**RNA-binding protein 38 (RBM38), Homo sapiens**

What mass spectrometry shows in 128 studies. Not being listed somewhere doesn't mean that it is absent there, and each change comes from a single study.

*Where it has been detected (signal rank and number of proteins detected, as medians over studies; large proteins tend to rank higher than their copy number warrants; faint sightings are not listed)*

- blood serum | #640 of 1300 (1 study)
- COR-L24 cells | #1600 of 8500 (1 study)
- VL-17A cells | #2000 of 6100 (1 study)
- Merkel cell carcinoma xenograft tumor (Homo sapiens with Mus musculus) | #2700 of 11000 (1 study)
- pelvis | #2000 of 5400 (1 study)
- cardiac organoids | #1600 of 3400 (1 study)
- vertebra | #2600 of 5700 (1 study)
- iPSC-derived cardiomyocytes | #2800 of 6500 (3 studies, 2200 to 2900)
- A549 cells | #3200 of 8200 (5 studies, 2700 to 6200)
- pelvis bone marrow | #2600 of 5500 (1 study)
- HEL cells | #2700 of 5500 (1 study)
- HAP1 cells | #3100 of 7100 (3 studies, 3000 to 4100)
- SW480 cells | #3500 of 8800 (2 studies, 2700 to 4200)
- MM.1S cells | #3000 of 6100 (4 studies, 2100 to 4000)
- BT-474 cells | #3400 of 8000 (2 studies, 2800 to 3900)
- THP-1 macrophages | #2900 of 5600 (2 studies, 2300 to 3500)
- K562 cells | #3100 of 6100 (9 studies, middle half 3100 to 3500)
- astrocytes | #3000 of 5600 (1 study)
- astrocytes (Homo sapiens with Severe acute respiratory syndrome coronavirus 2) | #3000 of 5600 (1 study)
- LNCaP cells | #3600 of 7600 (2 studies, 3500 to 3700)
- astrocytes (Homo sapiens with Human immunodeficiency virus 1 with Severe acute respiratory syndrome coronavirus 2) | #3100 of 5600 (1 study)
- MCF7 cells | #3500 of 7200 (7 studies, 2100 to 5600)
- skull | #3000 of 5100 (1 study)
- 293T cells | #3700 of 7600 (1 study)
- 293T cells (Homo sapiens with Severe acute respiratory syndrome coronavirus 2) | #3700 of 7600 (1 study)
- MV4-11 cells | #3900 of 8100 (2 studies, 3800 to 3900)
- Huh7 cells | #3900 of 7900 (4 studies, 3300 to 7000)
- Ramos cells | #3300 of 5700 (2 studies, 3000 to 3600)
- vertebra bone marrow | #3200 of 5400 (1 study)
- NCI-H660 cells | #4300 of 9500 (1 study)
- TT cells | #4000 of 8100 (1 study)
- U2OS cells | #4200 of 8700 (3 studies, 2500 to 4600)
- Huh7 cells (Homo sapiens with Severe acute respiratory syndrome coronavirus 2) | #3900 of 7600 (1 study)
- MDA-MB-231 cells | #4400 of 9300 (3 studies, 2600 to 6100)
- BJ-5ta cells | #3600 of 6400 (1 study)
- trophectoderm-like cells | #4200 of 8600 (1 study)
- GAMG cells | #3900 of 7400 (1 study)
- KYSE-270 cells | #4200 of 8300 (1 study)
- lymphoma cell lines | #4400 of 9100 (1 study)
- bronchoalveolar lavage fluid | #3100 of 4600 (1 study)
- HepG2 cells | #4000 of 7600 (6 studies, 3500 to 4900)
- cultured cancer cells | #4300 of 8300 (1 study)
- RKO cells | #4100 of 7400 (1 study)
- HEK293T cells | #4200 of 7800 (8 studies, middle half 3300 to 4400)
- HMy2.C1R cells | #4200 of 7700 (1 study)
- HT-29 cells | #4600 of 9100 (3 studies, 4300 to 6100)
- Jurkat cells | #4500 of 8800 (2 studies, 4400 to 4700)
- U1 cells (Homo sapiens with Human immunodeficiency virus 1) | #3900 of 6400 (1 study)
- GSC456 glioblastoma stem cells | #4000 of 7000 (1 study)
- DLD-1 cells | #4700 of 9300 (2 studies, 4300 to 5100)
- induced pluripotent stem cells | #4300 of 7800 (5 studies, 3700 to 5700)
- pluripotent stem cells | #3700 of 5600 (1 study)
- CD4+ T cells | #4400 of 7700 (2 studies, 4300 to 4400)
- H1299 cells | #4300 of 7500 (2 studies, 4200 to 4400)
- HEK293 cells | #4400 of 7600 (12 studies, middle half 4100 to 4800)
- glioma stem cells | #4300 of 7000 (1 study)
- IMR-90 cells | #4900 of 8800 (1 study)
- ovarian tumor | #4900 of 8900 (1 study)
- HCT116 cells | #4600 of 7400 (5 studies, 4200 to 5100)
- A2780 cells | #4600 of 7300 (1 study)
- PC-3 cells | #4900 of 8300 (2 studies, 4700 to 5100)
- PANC-1 cells | #5000 of 8200 (2 studies, 4300 to 5700)
- SH-SY5Y cells | #5200 of 8600 (2 studies, 5100 to 5200)
- SW620 cells | #4800 of 7200 (1 study)
- MEG-01 cells | #5000 of 7300 (2 studies, 4800 to 5100)
- LS180 cells | #6100 of 11000 (1 study)
- MDA-MB-468 cells | #6100 of 11000 (1 study)
- MIA PaCa-2 cells | #5600 of 8600 (1 study)
- T-REx-293 cells | #5700 of 8900 (1 study)
- endothelial colony forming cells | #5700 of 8300 (1 study)
- SK-MEL-28 cells | #6700 of 11000 (1 study)
- prostate cancer cells | #6600 of 9600 (1 study)

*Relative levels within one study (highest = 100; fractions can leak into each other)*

- MN-60 cells 100, HPB-ALL cells 98, 380 cells 86, COG-LL-317 cells 85, down to PEER cells 27
- COR-L24 cells 100, TT cells 22, KYSE-270 cells 17, SU.86.86 cells 6
- CAL-33 cells 100, HEK293T cells 69, Jurkat cells 51, SK-N-AS cells 17
- HLE cells 100, HuH-1 cells 84, SNU-182 cells 79, PH5CH hepatocytes 76, down to HepG2 cells 44
- HLE cells 100, PH5CM-LTb1 cells 100, HuH-1 cells 84, PH5CH-LTm cells 83, down to HepG2 cells 44

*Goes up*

- gemcitabine (20 nM, 24 h) vs untreated, in human A375 melanoma cells: 1.9× (n=3)
- 6 h after induction vs uninduced, both DMSO vehicle, in chromatin fraction of human BLaER1 cells: 4.2× (n=3)
- 24 h after induction vs uninduced, both DMSO vehicle, in chromatin fraction of human BLaER1 cells: 9.4× (n=3)
- SARS-CoV-2 infection (24 h) vs mock, in human Calu-3 cells: 1.3× (n=3)
- late basophilic stage vs proerythroblast/early basophilic stage, in FACS-sorted erythroid cells from in vitro differentiation of human CD34+ hematopoietic stem and progenitor cells: 1.5× (n=4)
- polychromatophilic stage vs late basophilic stage, in FACS-sorted erythroid cells from in vitro differentiation of human CD34+ hematopoietic stem and progenitor cells: 1.6× (n=4)
- orthochromatic stage vs polychromatophilic stage, in FACS-sorted erythroid cells from in vitro differentiation of human CD34+ hematopoietic stem and progenitor cells: 1.5× (n=4)
- doxycycline-induced EWSR1-FLI1 knockdown vs untreated, in human EW-7 Ewing sarcoma cells with doxycycline-inducible EWSR1-FLI1 shRNA: 2.4× (n=3)
- YRDC knockdown vs control knockdown, both in high threonine medium, in human GSC456 glioblastoma stem cells: 1.3× (n=4)
- gefitinib-resistant HCC827/GR vs parental HCC827, in human HCC827 lung adenocarcinoma cells: 1.7× (n=3)
- abasic-modified miR-34a vs wild-type miR-34a, in human HEK293T cells: 1.4× (n=5)
- elesclomol with CuCl2 vs vehicle (DMSO), in human HT-1080 fibrosarcoma cells: 1.4× (n=3)
- passage 0 vs day 17 of differentiation, in human induced pluripotent stem cells differentiated into keratinocytes in culture: 2.1× (n=5)
- large cell neuroendocrine carcinoma vs adenocarcinoma, in early-stage non-small cell lung cancer tumours: 2.4× (n=10)
- Nutlin-3a (24 h) vs DMSO, in RFX7 knock-out cells, in human U2OS osteosarcoma cells: 1.5× (n=10)

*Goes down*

- EBV infection (2 days) vs uninfected, in primary B cells isolated from human peripheral blood and cultured: 1.5× (n=3)
- EBV infection (4 days) vs uninfected, in primary B cells isolated from human peripheral blood and cultured: 1.6× (n=3)
- EBV infection (7 days) vs uninfected, in primary B cells isolated from human peripheral blood and cultured: 1.6× (n=3)
- EBV infection (14 days) vs uninfected, in primary B cells isolated from human peripheral blood and cultured: 2.1× (n=3)
- EBV infection (28 days) vs uninfected, in primary B cells isolated from human peripheral blood and cultured: 2.1× (n=3)
- ML-792 (SUMOi) vs DMSO, 24 h after induction, in chromatin fraction of human BLaER1 cells: 1.8× (n=3)
- tazemetostat vs DMSO, wild-type HIV-1 infection, in human CD4+ T cells infected in vitro with wild-type HIV-1: 2.2× (n=6)
- CB039 (24 h) vs DMSO, in human HCT-116 colon cancer cells: 2.1× (n=4)
- miR-34a vs negative control siRNA, in human HEK293T cells: 1.4× (n=5)
- day 6 vs day 0 of neuronal differentiation, in H9 human embryonic stem cells differentiating into induced neurons by NGN2 induction: 1.4× (n=2)
- day 8 vs day 0 of neuronal differentiation, in H9 human embryonic stem cells differentiating into induced neurons by NGN2 induction: 1.3× (n=2)
- day 10 vs day 0 of neuronal differentiation, in H9 human embryonic stem cells differentiating into induced neurons by NGN2 induction: 1.7× (n=2)
- day 12 vs day 0 of neuronal differentiation, in H9 human embryonic stem cells differentiating into induced neurons by NGN2 induction: 2.1× (n=2)
- day 7 of neuronal induction vs undifferentiated iPSCs, in human iPSC-derived cells carrying doxycycline-inducible NGN2, cultured feeder-free: 4.3× (n=3)
- day 14 of neuronal induction vs undifferentiated iPSCs, in human iPSC-derived cells carrying doxycycline-inducible NGN2, cultured feeder-free: 5.7× (n=3)
- day 17 of differentiation vs day 0, in human induced pluripotent stem cells differentiated into keratinocytes in culture: 2.2× (n=5)
- classical Hodgkin lymphoma cells vs germinal centre B cells, in laser-microdissected cells from FFPE lymph node tissue of a patient with composite lymphoma: 2.4× (n=4, technical repeats)
- co-culture with neural progenitor cells vs spheroids alone, in human MCF-7 breast cancer cells FACS-sorted from 3D spheroids: 3.6× (n=4)
- STARD7 shRNA knockdown vs control shRNA, in human MCF7 breast cancer cells: 2.7× (n=3)
- tamoxifen-resistant (TAMR) vs parental, both serum-starved and unstimulated, in human MCF7 breast cancer cells: 1.9× (n=3)
- long-term estrogen-deprived (LTED) cells in their own estrogen-free medium vs parental cells in normal medium, in human MCF7 breast cancer cells: 2.1× (n=3)
- tamoxifen-resistant (TAMR) cells with 4-hydroxytamoxifen vs parental cells in normal medium, in human MCF7 breast cancer cells: 1.7× (n=3)
- long-term estrogen deprivation vs parental regular medium, in human MCF7 breast cancer cells: 2.1× (n=3)
- radioresistant vs parental (radiosensitive), in human MDA-MB-231 triple-negative breast cancer cells: 1.7× (n=3)
- compound T (48 h) vs DMSO, in human NCI-H660 cells: 1.7× (n=3)
- wheldone (1 µM, 24 h) vs DMSO, in human OVCAR3 ovarian cancer cells: 1.5× (n=3)
- SW620 vs SW480 cells, in human SW620 colorectal adenocarcinoma cells vs human SW480 colorectal adenocarcinoma cells: 1.4× (n=3)

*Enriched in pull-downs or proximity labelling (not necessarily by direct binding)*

- RNA1.2 sense probe vs antisense probe, in lncRNA RAP-MS pull-downs from human foreskin fibroblasts lytically infected with HCMV Toledo: quantified only in RNA1.2 sense (n=2)
- RNA4.9 sense probe vs antisense probe, in lncRNA RAP-MS pull-downs from human foreskin fibroblasts lytically infected with HCMV Toledo: quantified only in RNA4.9 sense (n=2)
- RNA2.7 sense probe vs antisense probe, in lncRNA RAP-MS pull-downs from human foreskin fibroblasts lytically infected with HCMV Toledo: quantified only in RNA2.7 sense (n=2)

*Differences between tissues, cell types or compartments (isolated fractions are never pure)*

- nucleus vs cytosol, resting cells, in Homo sapiens CD4+ T cells: 2× lower (n=3)
- FOXJ1-positive vs FOXJ1-negative epithelium, in laser-microdissected epithelial cells from human fallopian tube lesions and high-grade serous carcinoma: 1.8× higher (n=25)
- HepG2 cells vs PH5CH hepatocytes, in Homo sapiens: 1.6× lower (n=3)
- skull vs pelvis, in Homo sapiens: 1.6× lower (n=15)